Title: Polar metabolites in caecal contents of unstressed conventional mice (HILIC negative mode)

Caecal contents of adult male conventionally raised C57BL/6J mice, not exposed to stress, were analysed for polar metabolites. The caecum is where resident bacteria ferment dietary carbohydrate that escapes digestion in the small intestine.

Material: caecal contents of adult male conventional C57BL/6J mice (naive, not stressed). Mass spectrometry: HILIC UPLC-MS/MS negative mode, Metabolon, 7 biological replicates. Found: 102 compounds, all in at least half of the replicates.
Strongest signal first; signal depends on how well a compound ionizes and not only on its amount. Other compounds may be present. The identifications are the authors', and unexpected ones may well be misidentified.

1. Glucose
2. Succinic acid
3. Xylose
4. Erythronic acid (tentative)
5. Glyceric acid
6. Maltose
7. 3-Hydroxy-3-methylglutaric acid
8. Arabinose
9. Sedoheptulose
10. Ribose
11. 2-Oxoglutaric acid
12. Threonic acid
13. Fumaric acid
14. N-Acetylaspartic acid
15. alpha-Ketoglutaramate (tentative)
16. Fructose
17. Lactic acid
18. 2-Keto-3-deoxygluconic acid
19. 3-Methyl-2-oxobutanoic acid
20. Glutaric acid
21. Arabonic acid or Xylonic acid
22. Mannose
23. Mannitol or Sorbitol
24. Methylsuccinic acid
25. Orotic acid
26. Ribulose or Xylulose
27. Suberic acid
28. Glucuronic acid
29. Gluconic acid
30. N-Acetylalanine
31. Ribulonic acid or Xylulonic acid or Lyxonic acid (tentative)
32. 3,4-Dihydroxybutyric acid
33. S-Sulfocysteine
34. Maltotriose
35. Malonic acid
36. Quinic acid
37. 2-Isopropylmalic acid
38. 2-Hydroxyisovaleric acid
39. Glucose 6-phosphate
40. Ethylmalonic acid
41. Galactonic acid
42. Homoserine
43. myo-Inositol
44. Ribonic acid
45. 2-Hydroxylignoceric acid (tentative)
46. Pantoic acid
47. cis-Urocanic acid
48. 3-Hydroxyphenylacetic acid
49. 3,5-Dihydroxyphenylpropionic acid
50. Galacturonic acid
51. 2,3-Dihydroxyisovaleric acid
52. 2-Hydroxybutyric acid or 2-Hydroxyisobutyric acid
53. Tricarballylic acid
54. N2-Acetyllysine
55. N6-Acetyllysine
56. Maltotetraose
57. Methylmalonic acid
58. Salicylic acid
59. 3-Hydroxyisovaleric acid
60. Arabitol or Xylitol
61. 3-Hydroxybutyric acid
62. Gentisic acid
63. N-Formylanthranilic acid
64. 2,6-Dihydroxybenzoic acid
65. 2-Hydroxy-4-(methylthio)butanoic acid
66. Mevalonic acid
67. 3-(4-Hydroxyphenyl)lactic acid
68. 2-Hydroxyadipic acid
69. Mannonic acid (tentative)
70. 2,3-Dihydroxybutyric acid
71. Pentonic acid (tentative)
72. Citraconic acid or Glutaconic acid
73. chiro-Inositol; seen in 6 of 7
74. Gulonic acid (tentative)
75. 2,4-Dihydroxybutyric acid
76. 2-Hydroxyheptanoic acid (tentative)
77. Sucrose; seen in 5 of 7
78. 2,3-Dihydroxy-2-methylbutyric acid; seen in 6 of 7
79. 3,5-Dihydroxybenzoic acid
80. 3-Dehydroshikimic acid
81. Galactosylglycerol
82. 2-Hydroxyphenylacetic acid
83. Pyruvic acid
84. Pimelic acid
85. Allantoin
86. 3-Methylglutaric acid or 2-Methylglutaric acid; seen in 6 of 7
87. 2,4,6-Trihydroxybenzoic acid
88. 3-Hydroxyadipic acid (tentative)
89. 3-Methyladipic acid; seen in 5 of 7
90. Dimethylmalonic acid
91. 2-O-Methylascorbic acid; seen in 5 of 7
92. Adipic acid; seen in 6 of 7
93. Maleic acid
94. N2,N6-Diacetyllysine
95. 3-Hydroxysuberic acid; seen in 6 of 7
96. Hydantoin-5-propionic acid
97. N-Carbamoylaspartic acid
98. Ribitol
99. 3-Methylglutaconic acid
100. Succinoyltaurine; seen in 4 of 7
101. Propionylglycine; seen in 4 of 7
102. Dihydroorotic acid; seen in 5 of 7

Glucose and succinic acid, a bacterial fermentation intermediate, lead the list, followed by plant-derived sugars such as xylose, arabinose and maltose. Peak areas depend on how well each compound ionizes, so the order reflects detector response as well as amount.